# Protein content of healthy human esophageal squamous mucosa biopsies (1 to 188 of 3400)

Endoscopic biopsies of esophageal lining were taken from people without reflux disease or Barrett's esophagus, as a healthy reference. The esophagus is lined by a non-keratinised stratified squamous epithelium. The lysate was prepared in a buffer with a thiol-blocking reagent for a study of protein persulfidation, and part of it was used to measure the total proteome.

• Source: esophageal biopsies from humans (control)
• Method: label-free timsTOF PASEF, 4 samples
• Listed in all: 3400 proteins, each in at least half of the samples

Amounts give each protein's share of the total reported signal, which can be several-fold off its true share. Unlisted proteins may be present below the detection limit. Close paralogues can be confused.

{"rank": 1, "gene": "KRT13", "protein": "Keratin, type I cytoskeletal 13", "share (ppm)": 35000}
{"rank": 2, "gene": "HSPB1", "protein": "Heat shock protein beta-1", "share (ppm)": 25000}
{"rank": 3, "gene": "KRT4", "protein": "Keratin, type II cytoskeletal 4", "share (ppm)": 23000}
{"rank": 4, "gene": "KRT5", "protein": "Keratin, type II cytoskeletal 5", "share (ppm)": 21000}
{"rank": 5, "gene": "ANXA1", "protein": "Annexin A1", "share (ppm)": 20000}
{"rank": 6, "gene": "HBB", "protein": "Hemoglobin subunit beta", "share (ppm)": 11000}
{"rank": 7, "gene": "S100A9", "protein": "Protein S100-A9", "share (ppm)": 9300}
{"rank": 8, "gene": "ALB", "protein": "Albumin", "share (ppm)": 9000}
{"rank": 9, "gene": "CRNN", "protein": "Cornulin", "share (ppm)": 8900}
{"rank": 10, "gene": "GAPDH", "protein": "Glyceraldehyde-3-phosphate dehydrogenase", "share (ppm)": 7900}
{"rank": 11, "gene": "KRT15", "protein": "Keratin, type I cytoskeletal 15", "share (ppm)": 7600}
{"rank": 12, "gene": "H4C1", "protein": "Histone H4", "share (ppm)": 7600}
{"rank": 13, "gene": "ENO1", "protein": "Alpha-enolase", "share (ppm)": 7200}
{"rank": 14, "gene": "SFN", "protein": "14-3-3 protein sigma", "share (ppm)": 7200}
{"rank": 15, "gene": "EEF1A1", "protein": "Elongation factor 1-alpha 1", "share (ppm)": 7000}
{"rank": 16, "gene": "HP", "protein": "Haptoglobin", "share (ppm)": 6900}
{"rank": 17, "gene": "KRT14", "protein": "Keratin, type I cytoskeletal 14", "share (ppm)": 6600}
{"rank": 18, "gene": "S100A8", "protein": "Protein S100-A8", "share (ppm)": 6600}
{"rank": 19, "gene": "ANXA2", "protein": "Annexin A2", "share (ppm)": 6200}
{"rank": 20, "gene": "HBA1", "protein": "Hemoglobin subunit alpha", "share (ppm)": 6100}
{"rank": 21, "gene": "LGALS7", "protein": "Galectin-7", "share (ppm)": 5700}
{"rank": 22, "gene": "AHNAK", "protein": "Neuroblast differentiation-associated protein AHNAK", "share (ppm)": 5000}
{"rank": 23, "gene": "DSP", "protein": "Desmoplakin", "share (ppm)": 4900}
{"rank": 24, "gene": "KRT6A", "protein": "Keratin, type II cytoskeletal 6A", "share (ppm)": 4800}
{"rank": 25, "gene": "IGKC", "protein": "Immunoglobulin kappa constant", "share (ppm)": 4500}
{"rank": 26, "gene": "HSPA8", "protein": "Heat shock cognate 71 kDa protein", "share (ppm)": 4300}
{"rank": 27, "gene": "G6PD", "protein": "Glucose-6-phosphate 1-dehydrogenase", "share (ppm)": 4300}
{"rank": 28, "gene": "PFN1", "protein": "Profilin-1", "share (ppm)": 4200}
{"rank": 29, "gene": "ATP5F1B", "protein": "ATP synthase F(1) complex subunit beta, mitochondrial", "share (ppm)": 4200}
{"rank": 30, "gene": "CSTA", "protein": "Cystatin-A", "share (ppm)": 4100}
{"rank": 31, "gene": "SPRR3", "protein": "Small proline-rich protein 3", "share (ppm)": 4000}
{"rank": 32, "gene": "SERPINB3", "protein": "Serpin B3", "share (ppm)": 3800}
{"rank": 33, "gene": "QSOX1", "protein": "Sulfhydryl oxidase 1", "share (ppm)": 3800}
{"rank": 34, "gene": "KRT16", "protein": "Keratin, type I cytoskeletal 16", "share (ppm)": 3800}
{"rank": 35, "gene": "FABP5", "protein": "Fatty acid-binding protein 5", "share (ppm)": 3800}
{"rank": 36, "gene": "YWHAZ", "protein": "14-3-3 protein zeta/delta", "share (ppm)": 3600}
{"rank": 37, "gene": "PKM", "protein": "Pyruvate kinase PKM", "share (ppm)": 3600}
{"rank": 38, "gene": "PPIA", "protein": "Peptidyl-prolyl cis-trans isomerase A", "share (ppm)": 3500}
{"rank": 39, "gene": "PGK1", "protein": "Phosphoglycerate kinase 1", "share (ppm)": 3400}
{"rank": 40, "gene": "GALNT7", "protein": "N-acetylgalactosaminyltransferase 7", "share (ppm)": 3400}
{"rank": 41, "gene": "HSPD1", "protein": "60 kDa heat shock protein, mitochondrial", "share (ppm)": 3100}
{"rank": 42, "gene": "GBP6", "protein": "Guanylate-binding protein 6", "share (ppm)": 3100}
{"rank": 43, "gene": "IGHG1", "protein": "Immunoglobulin heavy constant gamma 1", "share (ppm)": 2900}
{"rank": 44, "gene": "ALDOA", "protein": "Fructose-bisphosphate aldolase A", "share (ppm)": 2900}
{"rank": 45, "gene": "KRT77", "protein": "Keratin, type II cytoskeletal 1b", "share (ppm)": 2900}
{"rank": 46, "gene": "GOT1", "protein": "Aspartate aminotransferase, cytoplasmic", "share (ppm)": 2900}
{"rank": 47, "gene": "PRDX1", "protein": "Peroxiredoxin-1", "share (ppm)": 2900}
{"rank": 48, "gene": "TAGLN2", "protein": "Transgelin-2", "share (ppm)": 2800}
{"rank": 49, "gene": "SLC25A4", "protein": "ADP/ATP translocase 1", "share (ppm)": 2800}
{"rank": 50, "gene": "GSTP1", "protein": "Glutathione S-transferase P", "share (ppm)": 2800}
{"rank": 51, "gene": "HSPA5", "protein": "Endoplasmic reticulum chaperone BiP", "share (ppm)": 2800}
{"rank": 52, "gene": "EEF2", "protein": "Elongation factor 2", "share (ppm)": 2700}
{"rank": 53, "gene": "JUP", "protein": "Junction plakoglobin", "share (ppm)": 2700}
{"rank": 54, "gene": "TGM3", "protein": "Protein-glutamine gamma-glutamyltransferase E", "share (ppm)": 2700}
{"rank": 55, "gene": "PRDX2", "protein": "Peroxiredoxin-2", "share (ppm)": 2700}
{"rank": 56, "gene": "AHNAK2", "protein": "Protein AHNAK2", "share (ppm)": 2700}
{"rank": 57, "gene": "CARM1", "protein": "Histone-arginine methyltransferase CARM1", "share (ppm)": 2600}
{"rank": 58, "gene": "RPL11", "protein": "Large ribosomal subunit protein uL5", "share (ppm)": 2600}
{"rank": 59, "gene": "NPM1", "protein": "Nucleophosmin", "share (ppm)": 2500}
{"rank": 60, "gene": "MYH9", "protein": "Myosin-9", "share (ppm)": 2500}
{"rank": 61, "gene": "GET3", "protein": "ATPase GET3", "share (ppm)": 2500}
{"rank": 62, "gene": "RPSA", "protein": "Small ribosomal subunit protein uS2", "share (ppm)": 2500}
{"rank": 63, "gene": "ATP5F1A", "protein": "ATP synthase F(1) complex subunit alpha, mitochondrial", "share (ppm)": 2500}
{"rank": 64, "gene": "FH", "protein": "Fumarate hydratase, mitochondrial", "share (ppm)": 2400}
{"rank": 65, "gene": "HBD", "protein": "Hemoglobin subunit delta", "share (ppm)": 2400}
{"rank": 66, "gene": "PPL", "protein": "Periplakin", "share (ppm)": 2400}
{"rank": 67, "gene": "TXN", "protein": "Thioredoxin", "share (ppm)": 2400}
{"rank": 68, "gene": "KRT19", "protein": "Keratin, type I cytoskeletal 19", "share (ppm)": 2400}
{"rank": 69, "gene": "SERPINB1", "protein": "Leukocyte elastase inhibitor", "share (ppm)": 2400}
{"rank": 70, "gene": "H1-5", "protein": "Histone H1.5", "share (ppm)": 2300}
{"rank": 71, "gene": "AGR2", "protein": "Anterior gradient protein 2 homolog", "share (ppm)": 2300}
{"rank": 72, "gene": "ACAT2", "protein": "Acetyl-CoA acetyltransferase, cytosolic", "share (ppm)": 2300}
{"rank": 73, "gene": "YWHAE", "protein": "14-3-3 protein epsilon", "share (ppm)": 2300}
{"rank": 74, "gene": "TPI1", "protein": "Triosephosphate isomerase", "share (ppm)": 2200}
{"rank": 75, "gene": "TKT", "protein": "Transketolase", "share (ppm)": 2200}
{"rank": 76, "gene": "LMNA", "protein": "Prelamin-A/C", "share (ppm)": 2200}
{"rank": 77, "gene": "DSG3", "protein": "Desmoglein-3", "share (ppm)": 2200}
{"rank": 78, "gene": "NID2", "protein": "Nidogen-2", "share (ppm)": 2100}
{"rank": 79, "gene": "SERPINA1", "protein": "Alpha-1-antitrypsin", "share (ppm)": 2100}
{"rank": 80, "gene": "PGD", "protein": "6-phosphogluconate dehydrogenase, decarboxylating", "share (ppm)": 2100}
{"rank": 81, "gene": "VIM", "protein": "Vimentin", "share (ppm)": 2000}
{"rank": 82, "gene": "CFAP298", "protein": "Cilia- and flagella-associated protein 298", "share (ppm)": 2000}
{"rank": 83, "gene": "TRIM29", "protein": "Tripartite motif-containing protein 29", "share (ppm)": 2000}
{"rank": 84, "gene": "HNRNPK", "protein": "Heterogeneous nuclear ribonucleoprotein K", "share (ppm)": 2000}
{"rank": 85, "gene": "PKP1", "protein": "Plakophilin-1", "share (ppm)": 1900}
{"rank": 86, "gene": "IL1RN", "protein": "Interleukin-1 receptor antagonist protein", "share (ppm)": 1900}
{"rank": 87, "gene": "HSPE1", "protein": "10 kDa heat shock protein, mitochondrial", "share (ppm)": 1900}
{"rank": 88, "gene": "PFDN4", "protein": "Prefoldin subunit 4", "share (ppm)": 1900}
{"rank": 89, "gene": "RPS3", "protein": "Small ribosomal subunit protein uS3", "share (ppm)": 1900}
{"rank": 90, "gene": "S100A16", "protein": "Protein S100-A16", "share (ppm)": 1800}
{"rank": 91, "gene": "CRABP2", "protein": "Cellular retinoic acid-binding protein 2", "share (ppm)": 1800}
{"rank": 92, "gene": "EZR", "protein": "Ezrin", "share (ppm)": 1800}
{"rank": 93, "gene": "P4HB", "protein": "Protein disulfide-isomerase", "share (ppm)": 1800}
{"rank": 94, "gene": "DNAH1", "protein": "Dynein axonemal heavy chain 1", "share (ppm)": 1800}
{"rank": 95, "gene": "CFL1", "protein": "Cofilin-1", "share (ppm)": 1700}
{"rank": 96, "gene": "KRT17", "protein": "Keratin, type I cytoskeletal 17", "share (ppm)": 1700}
{"rank": 97, "gene": "TUBB", "protein": "Tubulin beta chain", "share (ppm)": 1700}
{"rank": 98, "gene": "RPS17", "protein": "Small ribosomal subunit protein eS17", "share (ppm)": 1700}
{"rank": 99, "gene": "HNRNPA2B1", "protein": "Heterogeneous nuclear ribonucleoproteins A2/B1", "share (ppm)": 1700}
{"rank": 100, "gene": "PRDX5", "protein": "Peroxiredoxin-5, mitochondrial", "share (ppm)": 1600}
{"rank": 101, "gene": "AARS1", "protein": "Alanine--tRNA ligase, cytoplasmic", "share (ppm)": 1600}
{"rank": 102, "gene": "S100A10", "protein": "Protein S100-A10", "share (ppm)": 1600}
{"rank": 103, "gene": "LARS1", "protein": "Leucine--tRNA ligase, cytoplasmic", "share (ppm)": 1600}
{"rank": 104, "gene": "LGALS3", "protein": "Galectin-3", "share (ppm)": 1600}
{"rank": 105, "gene": "RPL7A", "protein": "Large ribosomal subunit protein eL8", "share (ppm)": 1500}
{"rank": 106, "gene": "MDH2", "protein": "Malate dehydrogenase, mitochondrial", "share (ppm)": 1500}
{"rank": 107, "gene": "MYO1C", "protein": "Unconventional myosin-Ic", "share (ppm)": 1500}
{"rank": 108, "gene": "NCL", "protein": "Nucleolin", "share (ppm)": 1500}
{"rank": 109, "gene": "ACTN4", "protein": "Alpha-actinin-4", "share (ppm)": 1500}
{"rank": 110, "gene": "RPL17", "protein": "Large ribosomal subunit protein uL22", "share (ppm)": 1500}
{"rank": 111, "gene": "NACA", "protein": "Nascent polypeptide-associated complex subunit alpha, muscle-specific form", "share (ppm)": 1400}
{"rank": 112, "gene": "NHERF1", "protein": "Na(+)/H(+) exchange regulatory cofactor NHE-RF1", "share (ppm)": 1400}
{"rank": 113, "gene": "PTCD3", "protein": "Small ribosomal subunit protein mS39", "share (ppm)": 1400}
{"rank": 114, "gene": "ZNF185", "protein": "Zinc finger protein 185", "share (ppm)": 1400}
{"rank": 115, "gene": "A2ML1", "protein": "Alpha-2-macroglobulin-like protein 1", "share (ppm)": 1400}
{"rank": 116, "gene": "STX7", "protein": "Syntaxin-7", "share (ppm)": 1400}
{"rank": 117, "gene": "RPS14", "protein": "Small ribosomal subunit protein uS11", "share (ppm)": 1400}
{"rank": 118, "gene": "EIF4H", "protein": "Eukaryotic translation initiation factor 4H", "share (ppm)": 1400}
{"rank": 119, "gene": "S100A11", "protein": "Protein S100-A11", "share (ppm)": 1400}
{"rank": 120, "gene": "ST13", "protein": "Hsc70-interacting protein", "share (ppm)": 1300}
{"rank": 121, "gene": "HSP90AB1", "protein": "Heat shock protein HSP 90-beta", "share (ppm)": 1300}
{"rank": 122, "gene": "CSTB", "protein": "Cystatin-B", "share (ppm)": 1300}
{"rank": 123, "gene": "RPL29", "protein": "Large ribosomal subunit protein eL29", "share (ppm)": 1300}
{"rank": 124, "gene": "GSN", "protein": "Gelsolin", "share (ppm)": 1300}
{"rank": 125, "gene": "ABHD10", "protein": "Palmitoyl-protein thioesterase ABHD10, mitochondrial", "share (ppm)": 1300}
{"rank": 126, "gene": "HSP90AA1", "protein": "Heat shock protein HSP 90-alpha", "share (ppm)": 1300}
{"rank": 127, "gene": "HNRNPC", "protein": "Heterogeneous nuclear ribonucleoproteins C1/C2", "share (ppm)": 1300}
{"rank": 128, "gene": "RPL23A", "protein": "Large ribosomal subunit protein uL23", "share (ppm)": 1300}
{"rank": 129, "gene": "DSC2", "protein": "Desmocollin-2", "share (ppm)": 1300}
{"rank": 130, "gene": "RPS10", "protein": "Small ribosomal subunit protein eS10", "share (ppm)": 1300}
{"rank": 131, "gene": "RPS6", "protein": "Small ribosomal subunit protein eS6", "share (ppm)": 1300}
{"rank": 132, "gene": "HMGB1", "protein": "High mobility group protein B1", "share (ppm)": 1300}
{"rank": 133, "gene": "MIF", "protein": "Macrophage migration inhibitory factor", "share (ppm)": 1300}
{"rank": 134, "gene": "VCP", "protein": "Transitional endoplasmic reticulum ATPase", "share (ppm)": 1200}
{"rank": 135, "gene": "RPS25", "protein": "Small ribosomal subunit protein eS25", "share (ppm)": 1200}
{"rank": 136, "gene": "HNRNPR", "protein": "Heterogeneous nuclear ribonucleoprotein R", "share (ppm)": 1200}
{"rank": 137, "gene": "KRT6B", "protein": "Keratin, type II cytoskeletal 6B", "share (ppm)": 1200}
{"rank": 138, "gene": "RPL12", "protein": "Large ribosomal subunit protein uL11", "share (ppm)": 1200}
{"rank": 139, "gene": "TF", "protein": "Serotransferrin", "share (ppm)": 1200}
{"rank": 140, "gene": "PFKM", "protein": "ATP-dependent 6-phosphofructokinase, muscle type", "share (ppm)": 1200}
{"rank": 141, "gene": "SCEL", "protein": "Sciellin", "share (ppm)": 1200}
{"rank": 142, "gene": "MST1R", "protein": "Macrophage-stimulating protein receptor", "share (ppm)": 1100}
{"rank": 143, "gene": "ARF4", "protein": "ADP-ribosylation factor 4", "share (ppm)": 1100}
{"rank": 144, "gene": "EVPL", "protein": "Envoplakin", "share (ppm)": 1100}
{"rank": 145, "gene": "RPL13", "protein": "Large ribosomal subunit protein eL13", "share (ppm)": 1100}
{"rank": 146, "gene": "ARHGDIA", "protein": "Rho GDP-dissociation inhibitor 1", "share (ppm)": 1100}
{"rank": 147, "gene": "RPS28", "protein": "Small ribosomal subunit protein eS28", "share (ppm)": 1100}
{"rank": 148, "gene": "ILF3", "protein": "Interleukin enhancer-binding factor 3", "share (ppm)": 1100}
{"rank": 149, "gene": "RPS3A", "protein": "Small ribosomal subunit protein eS1", "share (ppm)": 1100}
{"rank": 150, "gene": "HSPA1A", "protein": "Heat shock 70 kDa protein 1A", "share (ppm)": 1100}
{"rank": 151, "gene": "CLIC1", "protein": "Chloride intracellular channel protein 1", "share (ppm)": 1100}
{"rank": 152, "gene": "PLIN3", "protein": "Perilipin-3", "share (ppm)": 1100}
{"rank": 153, "gene": "LDHA", "protein": "L-lactate dehydrogenase A chain", "share (ppm)": 1100}
{"rank": 154, "gene": "PDIA3", "protein": "Protein disulfide-isomerase A3", "share (ppm)": 1100}
{"rank": 155, "gene": "SERPINB4", "protein": "Serpin B4", "share (ppm)": 1100}
{"rank": 156, "gene": "PPIB", "protein": "Peptidyl-prolyl cis-trans isomerase B", "share (ppm)": 1100}
{"rank": 157, "gene": "CAPG", "protein": "Macrophage-capping protein", "share (ppm)": 1100}
{"rank": 158, "gene": "RPL31", "protein": "Large ribosomal subunit protein eL31", "share (ppm)": 1100}
{"rank": 159, "gene": "PBDC1", "protein": "Protein PBDC1", "share (ppm)": 1100}
{"rank": 160, "gene": "APOA1", "protein": "Apolipoprotein A-I", "share (ppm)": 1100}
{"rank": 161, "gene": "AKR7A2", "protein": "Aflatoxin B1 aldehyde reductase member 2", "share (ppm)": 1100}
{"rank": 162, "gene": "AK4", "protein": "Adenylate kinase 4, mitochondrial", "share (ppm)": 1100}
{"rank": 163, "gene": "RPL5", "protein": "Large ribosomal subunit protein uL18", "share (ppm)": 1100}
{"rank": 164, "gene": "KRT1", "protein": "Keratin, type II cytoskeletal 1", "share (ppm)": 1000}
{"rank": 165, "gene": "CAPNS1", "protein": "Calpain small subunit 1", "share (ppm)": 1000}
{"rank": 166, "gene": "CALR", "protein": "Calreticulin", "share (ppm)": 1000}
{"rank": 167, "gene": "KTN1", "protein": "Kinectin", "share (ppm)": 1000}
{"rank": 168, "gene": "AFG3L2", "protein": "Mitochondrial inner membrane m-AAA protease component AFG3L2", "share (ppm)": 1000}
{"rank": 169, "gene": "DIAPH1", "protein": "Protein diaphanous homolog 1", "share (ppm)": 1000}
{"rank": 170, "gene": "HSPA9", "protein": "Stress-70 protein, mitochondrial", "share (ppm)": 1000}
{"rank": 171, "gene": "RPS21", "protein": "Small ribosomal subunit protein eS21", "share (ppm)": 1000}
{"rank": 172, "gene": "KRT78", "protein": "Keratin, type II cytoskeletal 78", "share (ppm)": 1000}
{"rank": 173, "gene": "HPX", "protein": "Hemopexin", "share (ppm)": 1000}
{"rank": 174, "gene": "RPS18", "protein": "Small ribosomal subunit protein uS13", "share (ppm)": 1000}
{"rank": 175, "gene": "RPLP0", "protein": "Large ribosomal subunit protein uL10", "share (ppm)": 1000}
{"rank": 176, "gene": "NDRG1", "protein": "Protein NDRG1", "share (ppm)": 980}
{"rank": 177, "gene": "PTBP1", "protein": "Polypyrimidine tract-binding protein 1", "share (ppm)": 960}
{"rank": 178, "gene": "IGHG2", "protein": "Immunoglobulin heavy constant gamma 2", "share (ppm)": 960}
{"rank": 179, "gene": "VTN", "protein": "Vitronectin", "share (ppm)": 960}
{"rank": 180, "gene": "TACSTD2", "protein": "Tumor-associated calcium signal transducer 2", "share (ppm)": 950}
{"rank": 181, "gene": "MYOF", "protein": "Myoferlin", "share (ppm)": 950}
{"rank": 182, "gene": "CCT2", "protein": "T-complex protein 1 subunit beta", "share (ppm)": 950}
{"rank": 183, "gene": "TGM1", "protein": "Protein-glutamine gamma-glutamyltransferase K", "share (ppm)": 950}
{"rank": 184, "gene": "SPTAN1", "protein": "Spectrin alpha chain, non-erythrocytic 1", "share (ppm)": 940}
{"rank": 185, "gene": "GOLGA4", "protein": "Golgin subfamily A member 4", "share (ppm)": 940}
{"rank": 186, "gene": "SERBP1", "protein": "SERPINE1 mRNA-binding protein 1", "share (ppm)": 930}
{"rank": 187, "gene": "RPL18", "protein": "Large ribosomal subunit protein eL18", "share (ppm)": 930}
{"rank": 188, "gene": "RPS7", "protein": "Small ribosomal subunit protein eS7", "share (ppm)": 920}

Squamous differentiation proteins dominate the top, including keratins 13, 4 and 5, cornulin and galectin-7, as expected for esophageal squamous epithelium. Hemoglobin, albumin, haptoglobin and immunoglobulins rank high, so the biopsies carry blood and plasma proteins.